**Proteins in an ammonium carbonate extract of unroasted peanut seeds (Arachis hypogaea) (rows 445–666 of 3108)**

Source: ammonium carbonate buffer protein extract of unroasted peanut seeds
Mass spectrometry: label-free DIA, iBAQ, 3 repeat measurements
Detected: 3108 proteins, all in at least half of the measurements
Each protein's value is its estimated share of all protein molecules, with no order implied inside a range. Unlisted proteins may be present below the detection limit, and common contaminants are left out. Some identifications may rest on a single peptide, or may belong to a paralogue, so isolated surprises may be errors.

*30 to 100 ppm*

| Id | Protein id | Protein |
| --- | --- | --- |
| A0A0A6ZDS7 | A0A0A6ZDS7 | 60s ribosomal protein L1 |
| A0A0A6ZDX8 | A0A0A6ZDX8 | 40S ribosomal protein S3 |
| A0A444WNW6 | A0A444WNW6 | WPP domain-containing protein |
| A0A444WSQ4 | A0A444WSQ4 | SCP domain-containing protein |
| A0A444WTN8 | A0A444WTN8 | Uncharacterized protein |
| A0A444WUB0 | A0A444WUB0 | 60S ribosomal protein L37a |
| A0A444WV92 | A0A444WV92 | 60S ribosomal protein |
| A0A444X199 | A0A444X199 | Proteasome subunit beta |
| A0A444X5A2 | A0A444X5A2 | Uncharacterized protein |
| A0A444X7E6 | A0A444X7E6 | phosphopyruvate hydratase |
| A0A444X813 | A0A444X813 | Glucose-6-phosphate isomerase |
| A0A444XAE3 | A0A444XAE3 | NAC-A/B domain-containing protein |
| A0A444XDS1 | A0A444XDS1 | 40S ribosomal protein S6 |
| A0A444XIK4 | A0A444XIK4 | 40S ribosomal protein S25 |
| A0A444XM07 | A0A444XM07 | Proteasome subunit beta |
| A0A444XSL7 | A0A444XSL7 | Lectin |
| A0A444XW04 | A0A444XW04 | Alpha/beta hydrolase fold-3 domain-containing protein |
| A0A444XWB1 | A0A444XWB1 | 60S ribosomal protein L36 |
| A0A444XYC4 | A0A444XYC4 | Aspartate/glutamate/uridylate kinase domain-containing protein |
| A0A444Y174 | A0A444Y174 | Citrate synthase |
| A0A444Y1K9 | A0A444Y1K9 | Vacuolar protein sorting-associated protein 29 |
| A0A444Y2P1 | A0A444Y2P1 | RuBisCO large subunit-binding protein subunit beta |
| A0A444Y3F6 | A0A444Y3F6 | AAA+ ATPase domain-containing protein |
| A0A444YD32 | A0A444YD32 | SHSP domain-containing protein |
| A0A444YF39 | A0A444YF39 | Reactive Intermediate Deaminase A |
| A0A444YF89 | A0A444YF89 | Uncharacterized protein |
| A0A444YI37 | A0A444YI37 | 60S ribosomal protein |
| A0A444YI88 | A0A444YI88 | methenyltetrahydrofolate cyclohydrolase |
| A0A444YLH4 | A0A444YLH4 | Calcineurin-like phosphoesterase domain-containing protein |
| A0A444YNV1 | A0A444YNV1 | Triosephosphate isomerase |
| A0A444YQ05 | A0A444YQ05 | NADH dehydrogenase [ubiquinone] iron-sulfur protein 3 |
| A0A444YRD7 | A0A444YRD7 | Tubulin alpha chain |
| A0A444YRI3 | A0A444YRI3 | Short-chain type dehydrogenase/reductase |
| A0A444YSC5 | A0A444YSC5 | Translocon-associated protein subunit beta |
| A0A444YT04 | A0A444YT04 | Succinate dehydrogenase [ubiquinone] iron-sulfur subunit, mitochondrial |
| A0A444YXP0 | A0A444YXP0 | Cytochrome b5 heme-binding domain-containing protein |
| A0A444YYS4 | A0A444YYS4 | Succinate--CoA ligase |
| A0A444YYY7 | A0A444YYY7 | GHMP kinase N-terminal domain-containing protein |
| A0A444Z5Q9 | A0A444Z5Q9 | CBS domain-containing protein |
| A0A444ZC42 | A0A444ZC42 | Uncharacterized protein |
| A0A444ZCI0 | A0A444ZCI0 | Glutaredoxin-dependent peroxiredoxin |
| A0A444ZCW8 | A0A444ZCW8 | Fumarylacetoacetase |
| A0A444ZGF5 | A0A444ZGF5 | 6-phosphogluconate dehydrogenase, decarboxylating |
| A0A444ZJQ9 | A0A444ZJQ9 | Peptidase M24 domain-containing protein |
| A0A444ZLZ9 | A0A444ZLZ9 | Uridine 5'-monophosphate synthase |
| A0A444ZPV2 | A0A444ZPV2 | Vesicle transport v-SNARE N-terminal domain-containing protein |
| A0A444ZRY7 | A0A444ZRY7 | Selenium-binding protein |
| A0A444ZTT0 | A0A444ZTT0 | 3-hydroxyacyl-[acyl-carrier-protein] dehydratase |
| A0A444ZTX7 | A0A444ZTX7 | Phytocyanin domain-containing protein |
| A0A444ZUB0 | A0A444ZUB0 | Band 7 domain-containing protein |
| A0A444ZV18 | A0A444ZV18 | Purple acid phosphatase |
| A0A444ZV74 | A0A444ZV74 | protein-serine/threonine phosphatase |
| A0A444ZYI2 | A0A444ZYI2 | Small ribosomal subunit protein uS17 N-terminal domain-containing protein |
| A0A444ZZB3 | A0A444ZZB3 | Reticulon-like protein |
| A0A445A0K8 | A0A445A0K8 | 60S ribosomal protein L32-1 |
| A0A445A1D6 | A0A445A1D6 | aldehyde dehydrogenase (NAD(+)) |
| A0A445A4J5 | A0A445A4J5 | phosphoenolpyruvate carboxylase |
| A0A445A4W1 | A0A445A4W1 | Acetohydroxy-acid reductoisomerase |
| A0A445A639 | A0A445A639 | Uncharacterized protein |
| A0A445A7F4 | A0A445A7F4 | Beta-adaptin-like protein |
| A0A445ACW6 | A0A445ACW6 | phosphoenolpyruvate carboxylase |
| A0A445AF13 | A0A445AF13 | Small nuclear ribonucleoprotein E |
| A0A445AHS7 | A0A445AHS7 | EF-hand domain-containing protein |
| A0A445AJK8 | A0A445AJK8 | Small nuclear ribonucleoprotein Sm D3 |
| A0A445AS59 | A0A445AS59 | Acyl-coenzyme A oxidase |
| A0A445ASG0 | A0A445ASG0 | Bifunctional inhibitor/plant lipid transfer protein/seed storage helical domain-containing protein |
| A0A445AT48 | A0A445AT48 | STI1 domain-containing protein |
| A0A445AV08 | A0A445AV08 | lysine--tRNA ligase |
| A0A445AW73 | A0A445AW73 | Dihydrolipoyl dehydrogenase |
| A0A445BF67 | A0A445BF67 | EGF-like domain-containing protein |
| A0A445BFI0 | A0A445BFI0 | Alpha/beta hydrolase fold-3 domain-containing protein |
| A0A445BKU9 | A0A445BKU9 | Calreticulin |
| A0A445BPG2 | A0A445BPG2 | OCEL domain-containing protein |
| A0A445BRG8 | A0A445BRG8 | Thioredoxin-like fold domain-containing protein |
| A0A445BRH1 | A0A445BRH1 | PCI domain-containing protein |
| A0A445BST8 | A0A445BST8 | UTP-monosaccharide-1-phosphate uridylyltransferase |
| A0A445BTD6 | A0A445BTD6 | Ubiquitin-fold modifier 1 |
| A0A445BUG9 | A0A445BUG9 | SHSP domain-containing protein |
| A0A445BVL1 | A0A445BVL1 | Large ribosomal subunit protein uL23 N-terminal domain-containing protein |
| A0A445BWB6 | A0A445BWB6 | 40S ribosomal protein S27 |
| A0A445CE24 | A0A445CE24 | RRM domain-containing protein |
| A0A445CPZ1 | A0A445CPZ1 | AAA+ ATPase domain-containing protein |
| A0A445CZ83 | A0A445CZ83 | Low-temperature-induced 65 kDa protein |
| A0A445DL16 | A0A445DL16 | Cysteine proteinase inhibitor |
| A0A445DPG1 | A0A445DPG1 | Aldehyde dehydrogenase domain-containing protein |
| A0A445E4E5 | A0A445E4E5 | L-ascorbate peroxidase |
| A0A445E4Z6 | A0A445E4Z6 | Ferredoxin |
| A0A445E5M1 | A0A445E5M1 | Co-chaperone protein p23 |
| A0A445EBL3 | A0A445EBL3 | NADP-dependent oxidoreductase domain-containing protein |
| A0A445EIN4 | A0A445EIN4 | RNA helicase |
| A0A445EPK5 | A0A445EPK5 | Snakin-2 |
| ACAT | A0A0R4UZT6 | acetyl-CoA C-acetyltransferase |
| Ahy_A01g002504 | A0A445EQU9 | MI domain-containing protein |
| Ahy_A01g002896 | A0A445ES32 | Ribosomal protein L15 |
| Ahy_A01g003134 | A0A445ESM3 | AAA+ ATPase domain-containing protein |
| Ahy_A01g004413 | A0A445EW07 | Peptidyl-prolyl cis-trans isomerase |
| Ahy_A02g005433 | A0A445E6N5 | Pectinesterase |
| Ahy_A02g005588 | A0A445E7B3 | Fructose-bisphosphate aldolase |
| Ahy_A02g005596 | A0A445E7N6 | monodehydroascorbate reductase (NADH) |
| Ahy_A02g005656 | A0A445E7J6 | UBC core domain-containing protein |
| Ahy_A02g005736 | A0A445E7M7 | MD-2-related lipid-recognition domain-containing protein |
| Ahy_A02g006335 | A0A445EA33 | transketolase |
| Ahy_A02g006935 | A0A445EBP2 | Heme-binding-like protein |
| Ahy_A02g006994 | A0A445AJS0 | UspA domain-containing protein |
| Ahy_A02g008474 | A0A445EEN7 | NADP-dependent oxidoreductase domain-containing protein |
| Ahy_A02g008737 | A0A445EF11 | SMP domain-containing protein |
| Ahy_A02g009698 | A0A445EHT4 | Cytochrome b5 heme-binding domain-containing protein |
| Ahy_A03g010541 | A0A445DMK9 | Bifunctional inhibitor/plant lipid transfer protein/seed storage helical domain-containing protein |
| Ahy_A03g012161 | A0A445DSR7 | Ras-related protein |
| Ahy_A03g012339 | A0A445DT61 | Calnexin |
| Ahy_A03g015199 | A0A445E060 | 26S proteasome non-ATPase regulatory subunit 2 homolog |
| Ahy_A03g016017 | A0A445E200 | VOC domain-containing protein |
| Ahy_A03g016714 | A0A445E4D4 | Tropinone reductase |
| Ahy_A03g016715 | A0A445E440 | Tropinone reductase |
| Ahy_A03g016918 | A0A445E4X3 | RuBisCO large subunit-binding protein subunit alpha |
| Ahy_A04g018321 | A0A445DDE8 | Knottin scorpion toxin-like domain-containing protein |
| Ahy_A04g018753 | A0A445DEG4 | EGF-like calcium-binding domain-containing protein |
| Ahy_A04g019262 | A0A445DFM4 | HMG box domain-containing protein |
| Ahy_A04g019674 | A0A444ZNA3 | glutathione transferase |
| Ahy_A04g021650 | A0A445DL53 | AAA+ ATPase domain-containing protein |
| Ahy_A05g025123 | A0A445D824 | DM2 domain-containing protein |
| Ahy_A05g025851 | A0A444Z8W2 | EF-hand domain-containing protein |
| Ahy_A06g026261 | A0A444Z997 | Histone H3 |
| Ahy_A06g026732 | A0A445CLH1 | Proliferating cell nuclear antigen |
| Ahy_A06g027029 | A0A445CME2 | Heat shock factor-binding protein |
| Ahy_A06g027525 | A0A445CNY6 | NAD-dependent epimerase/dehydratase domain-containing protein |
| Ahy_A06g029027 | A0A445CSC4 | Hydroxyisourate hydrolase |
| Ahy_A06g029944 | A0A445CUP0 | Glutaredoxin domain-containing protein |
| Ahy_A07g031708 | A0A445C4U9 | Glycine-rich protein |
| Ahy_A07g031978 | A0A444YD60 | MPN domain-containing protein |
| Ahy_A07g032256 | A0A444YCA5 | Isocitrate dehydrogenase |
| Ahy_A07g034301 | A0A444Y0B6 | Ubiquitin-like domain-containing protein |
| Ahy_A07g036163 | A0A444Y1T0 | Thioredoxin domain-containing protein |
| Ahy_A07g037274 | A0A445CI93 | DJ-1/PfpI domain-containing protein |
| Ahy_A08g039906 | A0A445ACY5 | 14-3-3 domain-containing protein |
| Ahy_A08g040166 | A0A445BYD2 | Uncharacterized protein |
| Ahy_A08g040251 | Q2PXN3 | Disease resistance response protein |
| Ahy_A09g042246 | A0A445BF91 | Tubulin alpha chain |
| Ahy_A09g042415 | A0A444XVY9 | CDGSH iron-sulfur domain-containing protein NEET |
| Ahy_A09g043452 | A0A445BI98 | Peptidase A1 domain-containing protein |
| Ahy_A09g045819 | A0A445BN85 | glutathione transferase |
| Ahy_A10g047213 | A0A445B200 | PCI domain-containing protein |
| Ahy_A10g047548 | A0A444X8I3 | 40S ribosomal protein |
| Ahy_A10g048140 | A0A445B4C1 | Aspartate aminotransferase |
| Ahy_A10g049714 | A0A444X2Q0 | Eukaryotic translation initiation factor 3 subunit F |
| Ahy_B01g054088 | A0A445AT92 | Protein-L-isoaspartate O-methyltransferase |
| Ahy_B01g055207 | A0A445AVK1 | NADP-dependent glyceraldehyde-3-phosphate dehydrogenase |
| Ahy_B01g055825 | A0A445AX76 | Glutamine synthetase |
| Ahy_B01g056088 | A0A445AY07 | Tropinone reductase-like 3 |
| Ahy_B02g058726 | A0A445AFA1 | Succinate--CoA ligase |
| Ahy_B02g059028 | A0A445AFX8 | Prefoldin subunit 4 |
| Ahy_B02g060783 | A0A445AJH5 | NADP-dependent oxidoreductase domain-containing protein |
| Ahy_B03g061660 | A0A444ZRF3 | Cyclic phosphodiesterase |
| Ahy_B03g061731 | A0A445AAX8 | Serine/threonine-protein phosphatase |
| Ahy_B03g062040 | A0A444ZT56 | 60S ribosomal protein |
| Ahy_B03g062761 | A0A444ZV68 | Carbonic anhydrase |
| Ahy_B03g063076 | A0A444ZW51 | Delta-1-pyrroline-5-carboxylate synthase |
| Ahy_B03g063325 | A0A444ZWU7 | Enoyl reductase (ER) domain-containing protein |
| Ahy_B03g065941 | A0A445A2Y9 | 3-hydroxyisobutyryl-CoA hydrolase |
| Ahy_B03g066170 | A0A445A3G6 | PPM-type phosphatase domain-containing protein |
| Ahy_B03g066319 | A0A445A3P9 | phosphoenolpyruvate carboxylase |
| Ahy_B03g066876 | A0A445A5E1 | AB hydrolase-1 domain-containing protein |
| Ahy_B03g067018 | A0A445A5G2 | assimilatory sulfite reductase (ferredoxin) |
| Ahy_B03g067490 | A0A445A779 | VOC domain-containing protein |
| Ahy_B03g068385 | A0A445A9J0 | Mitochondrial import inner membrane translocase subunit |
| Ahy_B03g068713 | A0A445AB33 | Elongation factor Tu |
| Ahy_B04g069176 | A0A444ZBW1 | RRM domain-containing protein |
| Ahy_B04g069405 | A0A444ZCI8 | ATP-dependent (S)-NAD(P)H-hydrate dehydratase |
| Ahy_B04g069861 | A0A444ZDS3 | Ferredoxin--NADP reductase, chloroplastic |
| Ahy_B04g069871 | A0A444ZDX5 | Obg-like ATPase 1 |
| Ahy_B04g070156 | A0A444WPV8 | GTP-binding protein SAR1A |
| Ahy_B04g070758 | A0A444ZJ26 | GST C-terminal domain-containing protein |
| Ahy_B04g070768 | A0A444ZIV6 | Secondary thiamine-phosphate synthase enzyme |
| Ahy_B04g070795 | A0A444ZJA7 | C2 domain-containing protein |
| Ahy_B04g071125 | A0A444ZK37 | Proteasome subunit alpha type |
| Ahy_B04g071210 | A0A444ZK85 | N-acyl-aliphatic-L-amino acid amidohydrolase |
| Ahy_B04g071450 | A0A444ZKS5 | Non-specific lipid-transfer protein |
| Ahy_B04g073064 | A0A444ZPJ0 | DOG1 domain-containing protein |
| Ahy_B05g073965 | A0A444YXM9 | Oxalate--CoA ligase |
| Ahy_B05g074348 | A0A444YYM3 | Uncharacterized protein |
| Ahy_B05g074426 | A0A444YYV3 | 2-hydroxyacyl-CoA lyase |
| Ahy_B05g074721 | A0A444YZK1 | Phosphotransferase |
| Ahy_B05g078628 | A0A444Z7K7 | VOC domain-containing protein |
| Ahy_B05g079520 | A0A444ZA23 | Reticulon-like protein |
| Ahy_B06g081499 | A0A444YLH2 | Importin N-terminal domain-containing protein |
| Ahy_B06g081667 | A0A444YLV1 | Uncharacterized protein |
| Ahy_B06g084108 | A0A444YQZ9 | 60S ribosomal protein L6 |
| Ahy_B06g085641 | A0A444YV53 | Aspartate aminotransferase |
| Ahy_B07g088015 | A0A444YDJ3 | Clathrin heavy chain |
| Ahy_B07g088053 | A0A444YDN1 | Ferritin |
| Ahy_B07g088868 | A0A444YFQ5 | Glucose-1-phosphate adenylyltransferase |
| Ahy_B08g093454 | A0A444Y648 | ADP/ATP translocase |
| Ahy_B09g095376 | A0A444XDN9 | Hyaluronan/mRNA-binding protein domain-containing protein |
| Ahy_B09g095435 | A0A444XDS8 | Kunitz-type trypsin inhibitor |
| Ahy_B09g097539 | A0A444XPW4 | 22.0 kDa class IV heat shock protein |
| Ahy_B09g097821 | A0A444XQC8 | Malate dehydrogenase |
| Ahy_B09g097873 | A0A444XQ56 | Putative 60S ribosomal protein |
| Ahy_B09g099017 | A0A444XSM6 | Agglutinin |
| Ahy_B10g100658 | A0A444WXE2 | NADH-cytochrome b5 reductase |
| Ahy_B10g100791 | A0A444WXQ4 | Heat shock 70 kDa protein |
| Ahy_B10g100987 | A0A444WY58 | Enoyl reductase (ER) domain-containing protein |
| Ahy_B10g101241 | A0A444WZ35 | Nitronate monooxygenase domain-containing protein |
| Ahy_B10g103251 | A0A444X3D0 | Polyadenylate-binding protein |
| Ahy_B10g105605 | A0A444X8D1 | Uncharacterized protein |
| Ahy_B10g105925 | A0A444X977 | CN hydrolase domain-containing protein |
| Ahy_B10g106512 | A0A444XB67 | Tubulin alpha chain |
| Ahy_B10g106561 | A0A444XB73 | NADH:ubiquinone oxidoreductase intermediate-associated protein 30 domain-containing protein |
| Ahy_Scaffold1g107287 | A0A444WV44 | AP-4 complex subunit epsilon |
| Ahy_Scaffold1g107482 | A0A444WW01 | Enoyl reductase (ER) domain-containing protein |
| Arah4 | Q9SQH7 | Glycinin |
| C0HJZ1 | C0HJZ1 | Defensin 3 |
| DS421_19g635390 | A0A6B9V4R8 | Putative LRR receptor-like serine/threonine-protein kinase IRK |
| DS421_19g668240 | A0A6B9VCV4 | Peptidyl-prolyl cis-trans isomerase |
| EIF6 | A0A444XPN3 | Eukaryotic translation initiation factor 6 |
| GDH1 | A0A142F3D2 | Glutamate dehydrogenase |
| LEA3-1 | E5FHY4 | Late embryogenesis abundant protein group 3 protein |
| MFT | K7PQ65 | Mother of FT and TFL1 |
| PFP-ALPHA | A0A444XAW9 | Pyrophosphate--fructose 6-phosphate 1-phosphotransferase subunit alpha |
| PFP-BETA | A0A445EL27 | Pyrophosphate--fructose 6-phosphate 1-phosphotransferase subunit beta |
| PKT | A0A0R4UXQ1 | acetyl-CoA C-acyltransferase |
| plda2 | Q2HWT8 | Phospholipase D |
| Q9AXI0 | Q9AXI0 | Oleosin Ara h 14.0102 |